Title: LYSMD3 LysM and putative peptidoglycan-binding domain-containing protein 3 in Homo sapiens

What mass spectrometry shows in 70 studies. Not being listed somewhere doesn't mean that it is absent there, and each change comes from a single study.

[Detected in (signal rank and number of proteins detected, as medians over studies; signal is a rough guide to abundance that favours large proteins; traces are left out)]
* soleus muscle: no. 500 of 5800 (1 study)
* SW1463 cells: no. 960 of 8600 (1 study)
* Flp-In T-REx 293 cells: no. 2200 of 8300 (1 study)
* AMO-1 cells: no. 2800 of 5300 (1 study)
* platelets: no. 2400 of 3800 (2 studies, 2000 to 2800)
* HEK293 cells: no. 3600 of 8500 (4 studies, 2900 to 5400)
* blood platelets: no. 2700 of 4100 (1 study)
* intestinal organoid monolayers (Homo sapiens with microbial community): no. 3500 of 6300 (1 study)
* 22Rv1 cells: no. 3500 of 6100 (2 studies, 3100 to 4000)
* LM2 cells: no. 3900 of 7400 (1 study)
* peripheral blood mononuclear cells: no. 3800 of 6500 (2 studies, 3300 to 4200)
* NCI-H929 cells: no. 4500 of 8500 (1 study)
* N/TERT-1 keratinocytes: no. 4100 of 6900 (1 study)
* HUVEC: no. 4000 of 6000 (1 study)
* mobilized peripheral blood CD34+ cells: no. 4700 of 8300 (1 study)
* PC-3 cells: no. 4600 of 7500 (2 studies, 4500 to 4800)
* HEK293T cells: no. 4600 of 7200 (3 studies, 4200 to 5700)
* HAP1 cells: no. 4600 of 7100 (1 study)
* GP2d cells: no. 4500 of 6700 (1 study)
* RC-K8 cells: no. 4900 of 7800 (1 study)
* K562 cells: no. 4900 of 7300 (4 studies, 3400 to 5800)
* patient-derived tumoroids: no. 4600 of 6600 (1 study)
* iPSC-derived macrophages: no. 5400 of 9100 (1 study)
* prostate cancer cells: no. 5600 of 9600 (1 study)
* JJN-3 cells: no. 5400 of 8400 (1 study)
* cholangiocytes: no. 5200 of 7500 (1 study)
* endothelial colony forming cells: no. 5700 of 8300 (1 study)
* D283 Med cells: no. 6200 of 9600 (1 study)
* HCT116 cells: no. 5800 of 8300 (1 study)
* foreskin fibroblasts: no. 6200 of 9000 (1 study)
* Huh7 cells: no. 6800 of 10000 (2 studies, 6200 to 7500)

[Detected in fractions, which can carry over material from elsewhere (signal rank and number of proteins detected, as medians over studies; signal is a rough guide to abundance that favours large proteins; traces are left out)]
* HEK293T cells, REEP5-positive ER membrane vesicles: no. 890 of 3700 (1 study)

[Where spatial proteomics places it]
* nuclear outer membrane-endoplasmic reticulum membrane network (UniProt gives cell membrane and Golgi): HEK293 cells
* Golgi apparatus, including endosome and lysosome: NCI-H322 cells
* endoplasmic reticulum-Golgi intermediate compartment: HEK293 cells

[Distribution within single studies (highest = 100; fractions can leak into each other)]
* BT-549 cells 100, MCF7 cells 71, SK-BR-3 cells 64, HCC1569 cells 62, down to HCC1187 cells 42
* fractions of HEK293T cells: REEP5-positive ER membrane vesicles 100, microsomes 13, whole 7

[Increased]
* Torin plus ATR inhibitor vs Torin alone — cultured human cells (FamB set) — 2.2-fold (n=4)
* 5 µM FRB44 vs untreated — patient-derived GNS166 glioma stem cells cultured as adherent neural stem cell cultures — 1.6-fold (n=4)
* vaccinia virus infection (18 h) vs mock — human HFFF-TERT fibroblasts, cell-surface glycoprotein enrichment — 2.9-fold (n=2)
* narciclasine (24 h) vs DMSO — human HMC3 microglial cells — 1.6-fold (n=3)
* Torin2 (24 h) vs DMSO — human HMC3 microglial cells — 1.8-fold (n=3)
* elesclomol with CuCl2 vs vehicle (DMSO) — human HT-1080 fibrosarcoma cells — 1.5-fold (n=3)
* replicative senescent vs proliferative — NP-40-insoluble fraction of human IMR90 lung fibroblasts — 1.5-fold (n=4)
* replicative senescent vs proliferative cells — human IMR90 lung fibroblasts — 1.5-fold (n=4)
* iPSC-derived endothelial cells (day 21) vs undifferentiated iPSCs — human iPSC-derived endothelial cells vs human induced pluripotent stem cells — 4.3-fold (n=3)
* day 4 of differentiation vs day 0 iPSCs — human Ff-I01 iPSCs differentiated into hepatocyte-like cells in 2D culture — 2.6-fold (n=2)
* day 7 of differentiation vs day 0 iPSCs — human Ff-I01 iPSCs differentiated into hepatocyte-like cells in 2D culture — 2.9-fold (n=3)
* day 9 of differentiation vs day 0 iPSCs — human Ff-I01 iPSCs differentiated into hepatocyte-like cells in 2D culture — 2.5-fold (n=3)
* day 11 of differentiation vs day 0 iPSCs — human Ff-I01 iPSCs differentiated into hepatocyte-like cells in 2D culture — 3.6-fold (n=3); this study has 3 more such comparisons
* pitavastatin (24 h) vs DMSO, in BRAF-inhibitor resistant cells — human K029A melanoma cells — 1.3-fold (n=3)
* 10-fold excess cysteine vs complete medium (24 h) — human K562 cells — 1.8-fold (n=4)
* triciribine (24 h) vs DMSO (24 h) — human KASUMI-10 acute lymphoblastic leukemia cells — 1.4-fold (n=4)
* palbociclib (7 days) vs DMSO, in serum-containing medium — human MDA-MB-231 breast cancer cells — 1.5-fold (n=2)
* sotorasib (5 days) vs DMSO — human pancreatic ductal adenocarcinoma cells — 1.5-fold (n=3)
* JWJ-01-306 (5 days) vs DMSO — human pancreatic ductal adenocarcinoma cells — 2.4-fold (n=3)
* sotorasib plus JWJ-01-306 vs sotorasib alone (5 days) — human pancreatic ductal adenocarcinoma cells — 1.7-fold (n=3)
* PC3 prostate cancer cells vs benign RWPE-1 cells, both in MEM — human PC3 prostate cancer cells vs human RWPE-1 benign prostate epithelial cells — 2-fold (n=3)
* 10 µM TBBPA vs DMSO (8 days) — in vitro differentiated human SGBS adipocytes — 2.5-fold (n=4)
* 10 µM TBBPS vs DMSO (8 days) — in vitro differentiated human SGBS adipocytes — 2-fold (n=4)
* 10 µM TCBPA vs DMSO (8 days) — in vitro differentiated human SGBS adipocytes — 1.9-fold (n=4)
* DOT1L inhibitor plus EZH2 inhibitor vs DMSO — human SU-DHL-6 diffuse large B cell lymphoma cells — quantified only in Combination (n=4)

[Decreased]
* late basophilic stage vs proerythroblast/early basophilic stage — FACS-sorted erythroid cells from in vitro differentiation of human CD34+ hematopoietic stem and progenitor cells — 11-fold (n=4)
* squamous cell carcinoma vs adenocarcinoma — early-stage non-small cell lung cancer tumours — 1.4-fold (n=32)
* large cell neuroendocrine carcinoma vs adenocarcinoma — early-stage non-small cell lung cancer tumours — 1.4-fold (n=10)
* signet ring carcinoma cells vs non-cancerous epithelial cells — laser-microdissected cells from formalin-fixed prostate tissue of a patient with signet ring cell carcinoma — 2-fold (n=3)

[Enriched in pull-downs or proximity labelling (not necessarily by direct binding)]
* 673A-Ald probe pull-down vs DMSO no-probe control — streptavidin pull-downs from human cells with doxycycline-induced NRAS Q61R expression after 14 days of senescence induction — 3.5-fold (n=4)
* 673A-MA probe pull-down vs DMSO no-probe control — streptavidin pull-downs from human cells with doxycycline-induced NRAS Q61R expression after 14 days of senescence induction — 5.6-fold (n=4)
* OP-1 probe (10 µM) vs null probe (20 µM) — biotin-azide Neutravidin pull-downs of photo-crosslinked probe-labelled proteins from human SJSA-1 cells — quantified only in OP-1 probe (n=4)

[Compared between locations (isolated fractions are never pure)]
* membrane/organelle fraction vs cytosol, resting cells — Homo sapiens CD4+ T cells — 3.3-fold higher (n=3)

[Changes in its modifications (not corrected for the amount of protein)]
* S53 and/or T54 phosphorylation (Q7Z3D4): brigatinib (2.5 µM, 1 h) vs untreated — human OVCAR-8 ovarian cancer cells — 1.9-fold lower (n=3)
* S53 and/or T54 phosphorylation (Q7Z3D4): brigatinib (2.5 µM, 24 h) vs untreated — human OVCAR-8 ovarian cancer cells — 1.5-fold lower (n=3)
* S55 phosphorylation (Q7Z3D4): CRP-XL (10 µg/ml, 5 min) vs resting — washed blood platelets from healthy adult volunteers — 2.3-fold higher (n=5)
* S55 phosphorylation (Q7Z3D4): 2 µM rosiglitazone vs solvent control — differentiated human SGBS adipocytes at day 12 — 2.9-fold lower (n=4)
* S55 phosphorylation (Q7Z3D4): differentiated adipocytes (solvent) vs preadipocytes — differentiated human SGBS adipocytes at day 12 vs human SGBS preadipocytes — 5-fold higher (n=4)